Homo sapiens Cleavage and polyadenylation specificity factor subunit 5 (NUDT21) (entries 1 to 247 of 989)

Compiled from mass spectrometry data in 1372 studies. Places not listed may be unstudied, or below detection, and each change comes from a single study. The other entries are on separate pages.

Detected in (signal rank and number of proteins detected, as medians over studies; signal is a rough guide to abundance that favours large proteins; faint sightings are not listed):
- placental villi (Homo sapiens with Zika virus): #53 of 3200 (1 study)
- placental villi: #62 of 3200 (1 study)
- medulloblastoma tumor: #200 of 8300 (1 study)
- ventricular zone: #180 of 2600 (1 study)
- cortical plate: #180 of 2600 (1 study)
- Merkel cell carcinoma xenograft tumor (Homo sapiens with Mus musculus): #380 of 11000 (1 study)
- glioblastoma primary cells: #220 of 3200 (1 study)
- teratoma: #230 of 3400 (1 study)
- medulloblastoma: #360 of 7700 (2 studies, 190 to 540)
- lymphoma cell lines: #400 of 9100 (1 study)
- diffuse intrinsic pontine glioma cells: #220 of 2600 (1 study)
- NCI-H660 cells: #410 of 9500 (1 study)
- hematopoietic stem cells: #260 of 3500 (1 study)
- iPSC-derived endothelial cells: #370 of 6700 (1 study)
- peripheral blood AML blasts: #340 of 5500 (1 study)
- IMR-90 cells: #390 of 7500 (1 study)
- H441 cells: #400 of 7600 (3 studies, 370 to 690)
- neural stem cells: #430 of 8400 (2 studies, 410 to 450)
- BT40 cells: #320 of 4600 (1 study)
- OVCAR-8 cells: #380 of 6000 (3 studies, 380 to 2100)
- mobilized peripheral blood CD34+ cells: #450 of 8300 (1 study)
- pelvis bone marrow: #370 of 5500 (1 study)
- leukemic stem/progenitor cells: #440 of 7800 (1 study)
- HMy2.C1R cells: #440 of 7700 (1 study)
- vertebra bone marrow: #370 of 5400 (1 study)
- Flp-In 293 cells: #440 of 7700 (1 study)
- neural progenitor cells: #390 of 5700 (5 studies, 230 to 640)
- AML cells: #410 of 6000 (3 studies, 220 to 520)
- ChiPS4 cells: #330 of 3900 (1 study)
- VM-Cub-1 cells: #260 of 2400 (1 study)
- peripheral blood leukemia cells: #400 of 5600 (3 studies, 360 to 460)
- HEK293 Flp-In cells: #480 of 8400 (1 study)
- peripheral blood leukocytes: #340 of 4100 (1 study)
- DAOY cells: #410 of 5900 (2 studies, 400 to 420)
- 143B cells: #360 of 4500 (1 study)
- 1411H cells: #240 of 2100 (1 study)
- OV231 cells: #460 of 7200 (1 study)
- H1299 cells: #470 of 7300 (3 studies, 370 to 2200)
- colon cancer cells: #440 of 6100 (1 study)
- EA.hy926 cells: #500 of 7900 (2 studies, 470 to 530)
- telencephalic organoids: #430 of 5900 (1 study)
- OV81.2 cells: #480 of 7200 (1 study)
- IMR-32 cells: #320 of 3200 (1 study)
- NBL-S cells: #360 of 3900 (1 study)
- pelvis: #430 of 5400 (1 study)
- SK-MEL-147 cells: #530 of 8000 (1 study)
- kidney organoids: #370 of 3800 (2 studies, 290 to 440)
- NLF cells: #360 of 3600 (1 study)
- BLM cells: #560 of 7700 (1 study)
- KARPAS-45 cells: #370 of 3400 (1 study)
- SW1463 cells: #590 of 8600 (1 study)
- PNT1A cells: #470 of 5300 (1 study)
- HBLAK cells: #320 of 2400 (1 study)
- OVCAR-3 cells: #560 of 7300 (3 studies, 270 to 650)
- kidney endothelial cells: #600 of 8500 (1 study)
- pluripotent stem cells: #490 of 5600 (1 study)
- iPSC-derived podocytes: #380 of 3400 (1 study)
- Purkinje cells: #380 of 3400 (1 study)
- HMC3 cells: #590 of 8100 (2 studies, 370 to 810)
- Huh7 xenograft tumor (Homo sapiens with Mus musculus): #440 of 4400 (1 study)
- Jurkat cells: #530 of 6200 (17 studies, middle half 450 to 660)
- imBMEP-A cells: #400 of 3500 (1 study)
- A2780 cells: #530 of 6100 (4 studies, 460 to 710)
- HCC1937 cells: #440 of 4100 (1 study)
- jejunal enteroids: #560 of 6700 (1 study)
- trophectoderm-like cells: #640 of 8600 (1 study)
- OPM-2 cells: #620 of 8100 (1 study)
- TT cells: #620 of 8100 (1 study)
- P12-ICHIKAWA cells: #400 of 3300 (1 study)
- induced pluripotent stem cells: #580 of 7000 (20 studies, middle half 450 to 730)
- KG-1a cells: #540 of 6000 (1 study)
- iPS cells: #400 of 3400 (5 studies, 360 to 1100)
- VCaP cells: #550 of 6300 (2 studies, 510 to 590)
- T-REx-293 cells: #590 of 7100 (2 studies, 550 to 620)
- SaOS-2 cells: #510 of 5400 (2 studies, 500 to 530)
- brain endothelial cells: #650 of 8500 (1 study)
- lung endothelial cells: #650 of 8500 (1 study)
- RS4;11 cells: #540 of 5800 (1 study)
- LOUCY cells: #430 of 3600 (1 study)
- ALL-SIL cells: #410 of 3300 (1 study)
- JeKo-1 cells: #530 of 5500 (1 study)
- SD-1 cells: #540 of 5700 (1 study)
- iPSC-derived cardiomyocyte differentiation culture: #470 of 4400 (1 study)
- neurons: #550 of 5800 (1 study)
- LP-1 cells: #650 of 8100 (1 study)
- MKL-1 cells (Homo sapiens with Merkel cell polyomavirus): #460 of 3900 (1 study)
- EOL-1 cells: #560 of 5900 (1 study)
- hESC-derived organoids: #620 of 7200 (1 study)
- brain organoids (Homo sapiens with Oropouche virus): #530 of 5200 (1 study)
- WaGa cells (Homo sapiens with Merkel cell polyomavirus): #480 of 4200 (1 study)
- CD4+ T cells: #530 of 5200 (4 studies, 460 to 1200)
- iPSC-derived myoblasts: #560 of 5700 (1 study)
- endometrium: #470 of 4000 (1 study)
- 293T cells (Homo sapiens with Severe acute respiratory syndrome coronavirus 2): #650 of 7600 (1 study)
- pericytes: #610 of 6500 (1 study)
- 1321N1 cells: #790 of 11000 (1 study)
- SU.86.86 cells: #670 of 7900 (1 study)
- PSN1 cells: #720 of 8900 (1 study)
- HSC-6 cells: #430 of 3200 (1 study)
- skull bone marrow: #500 of 4300 (1 study)
- A431 cells: #600 of 6200 (4 studies, 370 to 740)
- naive T cells: #560 of 5400 (1 study)
- MEG-01 cells: #660 of 7300 (2 studies, 370 to 940)
- dentate gyrus: #540 of 4900 (1 study)
- cultured adipocytes: #600 of 6000 (1 study)
- SK-N-BE(2)-C cells: #530 of 4700 (1 study)
- A375R cells: #580 of 5600 (1 study)
- 293T cells: #570 of 5400 (2 studies, 490 to 660)
- SCC61 cells: #450 of 3300 (1 study)
- MD55A3 cells: #690 of 7700 (1 study)
- liver endothelial cells: #730 of 8400 (1 study)
- HAP1 cells: #660 of 7000 (12 studies, middle half 620 to 800)
- double-positive cells: #600 of 5800 (1 study)
- LS180 cells: #830 of 11000 (1 study)
- KYSE-270 cells: #730 of 8300 (1 study)
- SQ20B cells: #450 of 3200 (1 study)
- ME-1 cells: #610 of 5800 (1 study)
- SCC-25 cells: #460 of 3300 (1 study)
- RD cells: #700 of 7700 (2 studies, 610 to 800)
- QBI-293 cells: #670 of 7000 (1 study)
- HPB-ALL cells: #460 of 3200 (1 study)
- PEER cells: #470 of 3400 (1 study)
- SF188 cells: #430 of 2800 (1 study)
- TIG-3 cells: #670 of 6700 (1 study)
- ML-2 cells: #620 of 5800 (1 study)
- iPSC-derived dopaminergic neurons: #770 of 8800 (1 study)
- cerebral organoids: #610 of 5400 (9 studies, middle half 420 to 750)
- MV4-11 cells: #660 of 6300 (6 studies, 400 to 750)
- NT2-D1 cells: #580 of 4800 (1 study)
- Huh7 cells: #680 of 6500 (14 studies, middle half 590 to 930)
- Ewing sarcoma cells: #720 of 7300 (1 study)
- embryonic stem cells: #700 of 7100 (6 studies, 550 to 1300)
- Calu-3 cells: #720 of 7400 (2 studies, 600 to 840)
- SW1710 cells: #420 of 2500 (1 study)
- LX-2 cells: #720 of 7300 (2 studies, 660 to 790)
- H1792 cells: #460 of 2900 (1 study)
- Flp-In T-REx 293 cells: #770 of 8300 (1 study)
- hTERT-BJ-5ta fibroblasts: #410 of 2300 (1 study)
- melanoma: #730 of 7300 (3 studies, 640 to 1800)
- D283 Med cells: #840 of 9600 (1 study)
- U1 cells (Homo sapiens with Human immunodeficiency virus 1): #690 of 6400 (1 study)
- HUVEC: #680 of 6300 (6 studies, 290 to 1400)
- RT-112 cells: #440 of 2600 (2 studies, 420 to 460)
- EGI-1 cells: #660 of 5800 (1 study)
- induced hepatocytes: #660 of 5900 (1 study)
- HCC827 cells: #580 of 4500 (2 studies, 240 to 920)
- prostate cancer cells: #730 of 7100 (3 studies, 570 to 1300)
- IGROV1 cells: #620 of 5200 (1 study)
- CD4+CCR6+ T cells: #610 of 5000 (1 study)
- skull: #560 of 4200 (2 studies, 300 to 820)
- Huh7 cells (Homo sapiens with SARS coronavirus): #700 of 6500 (1 study)
- SKM-1 cells: #670 of 6000 (1 study)
- SUP-T1 cells: #450 of 2700 (2 studies, 410 to 490)
- LUHMES cells: #600 of 4700 (2 studies, 570 to 620)
- SH-SY5Y cells: #730 of 7100 (15 studies, middle half 590 to 1100)
- melanoma tumor: #450 of 2700 (1 study)
- CCRF-CEM cells: #530 of 3600 (1 study)
- chronic lymphocytic leukemia cells: #540 of 3800 (3 studies, 300 to 920)
- adipose-derived stem cells: #490 of 3100 (1 study)
- N/TERT-1 keratinocytes: #730 of 6900 (1 study)
- MOLT-16 cells: #510 of 3400 (1 study)
- Calu-3 cells (Homo sapiens with Severe acute respiratory syndrome coronavirus 2): #760 of 7400 (4 studies, 420 to 1400)
- BT-474 cells: #680 of 5800 (4 studies, 300 to 990)
- neuroblastoma cells: #460 of 2700 (2 studies, 97 to 830)
- pancreatic cancer cells: #700 of 6300 (3 studies, 530 to 1600)
- MAST109 cells: #830 of 8700 (1 study)
- HEK293T cells (Homo sapiens with Severe acute respiratory syndrome coronavirus 2): #640 of 5200 (1 study)
- blood outgrowth endothelial cells: #810 of 8300 (1 study)
- T47D cells: #580 of 4300 (8 studies, middle half 390 to 710)
- JHOC-5 cells: #740 of 6900 (2 studies, 710 to 770)
- SW620 cells: #640 of 5000 (6 studies, 420 to 1100)
- vertebra: #680 of 5700 (1 study)
- PL-21 cells: #680 of 5700 (1 study)
- HT-29 cells: #760 of 7100 (6 studies, 540 to 2100)
- SK-N-BE(2) cells: #730 of 6600 (2 studies)
- MDA-MB-415 cells: #570 of 4000 (1 study)
- PEO1 cells: #720 of 6300 (1 study)
- HEK293 cells: #670 of 5500 (52 studies, middle half 530 to 950)
- jejunal enterocytes: #710 of 6200 (1 study)
- iPSC-derived neurons: #750 of 6800 (6 studies, 330 to 1100)
- 22Rv1 cells: #650 of 5100 (9 studies, middle half 540 to 660)
- Expi293F cells: #530 of 3400 (1 study)
- HLE-B3 cells: #620 of 4600 (1 study)
- PLB-985 cells: #700 of 5900 (1 study)
- endothelial colony forming cells: #840 of 8300 (1 study)
- A375 cells: #680 of 5500 (15 studies, middle half 530 to 780)
- AC16 cells: #740 of 6500 (2 studies, 700 to 770)
- HUVEC-CS cells: #710 of 5900 (1 study)
- memory T cells: #680 of 5500 (1 study)
- iPSC-derived cardiac cells: #770 of 6800 (1 study)
- cardiac endothelial cells: #850 of 8400 (1 study)
- SeAx cells: #550 of 3500 (1 study)
- blastocyst: #710 of 5800 (1 study)
- bone marrow: #580 of 3800 (2 studies, 400 to 750)
- Mast97 cells: #880 of 8700 (1 study)
- LNCaP AI cells: #770 of 6700 (1 study)
- OECM-1 cells: #770 of 6700 (1 study)
- KM12 cells: #710 of 5500 (2 studies, 440 to 970)
- Ramos cells: #640 of 4500 (5 studies, 420 to 820)
- SW480 cells: #770 of 6500 (9 studies, middle half 700 to 920)
- COR-L24 cells: #880 of 8500 (1 study)
- HSB-2 cells: #550 of 3300 (1 study)
- SET-2 cells: #740 of 5900 (1 study)
- HepG2 cells: #740 of 5800 (21 studies, middle half 650 to 980)
- H4 neuroglioma cells: #570 of 3500 (1 study)
- LNCaP cells: #680 of 5000 (8 studies, middle half 460 to 770)
- A549 cells (Homo sapiens with Influenza B virus): #710 of 5300 (1 study)
- skeletal muscle organoids: #290 of 920 (1 study)
- MUTZ-3 cells: #630 of 4200 (1 study)
- cultured cancer cells: #890 of 8300 (1 study)
- A549 cells (Homo sapiens with Influenza A virus): #820 of 7100 (4 studies, 640 to 1000)
- neural stem cell spheroids: #500 of 2600 (1 study)
- PeTa cells: #590 of 3700 (1 study)
- ACH-3P cells: #500 of 2600 (1 study)
- MOLM-13 cells: #680 of 4800 (4 studies, 410 to 940)
- 2102Ep cells: #560 of 3200 (1 study)
- T-ALL cells: #680 of 4800 (2 studies, 610 to 760)
- astrocytes (Homo sapiens with Human immunodeficiency virus 1 with Severe acute respiratory syndrome coronavirus 2): #740 of 5600 (1 study)
- iPSC-derived retinal pigment epithelium: #860 of 7600 (1 study)
- lentoid bodies: #920 of 8700 (1 study)
- DU145 cells: #780 of 6200 (2 studies, 590 to 970)
- Burkitt lymphoma tumor: #690 of 4900 (1 study)
- MM.1S cells: #750 of 5600 (8 studies, middle half 590 to 1100)
- RKO cells: #720 of 5200 (9 studies, middle half 670 to 1400)
- A549 cells (Homo sapiens with Human adenovirus C serotype 5): #750 of 5600 (1 study)
- ES-2 cells: #700 of 4800 (1 study)
- frontal lobe: #540 of 3000 (1 study)
- SK-MEL-28 cells: #840 of 7000 (2 studies, 810 to 870)
- UT-7 cells: #770 of 5900 (1 study)
- jejunal mucosa: #810 of 6400 (1 study)
- A1847 cells: #670 of 4400 (1 study)
- THP-1 macrophages (Homo sapiens with Vaccinia virus): #860 of 7200 (1 study)
- proximal tubular epithelial cells: #820 of 6400 (1 study)
- SIG-M5 cells: #780 of 5800 (1 study)
- gastric cancer cell lines: #890 of 7500 (1 study)
- GSC456 glioblastoma stem cells: #860 of 7000 (1 study)
- HEK293T cells: #740 of 5100 (48 studies, middle half 570 to 950)
- MelJuSo cells: #740 of 5000 (2 studies, 590 to 880)
- CD34+ hematopoietic stem/progenitor cells: #870 of 7000 (1 study)
- Huh1 cells: #800 of 5900 (2 studies, 620 to 970)
- rectal cancer: #660 of 4000 (1 study)
- patient-derived tumoroids: #850 of 6600 (1 study)
- SK-N-SH cells: #600 of 3300 (1 study)
- HEL cells: #770 of 5500 (1 study)
- THP-1 cells: #680 of 4200 (18 studies, middle half 590 to 790)
- LN-229 cells: #560 of 2900 (1 study)
- CD4+ CAR-T cells: #750 of 5100 (1 study)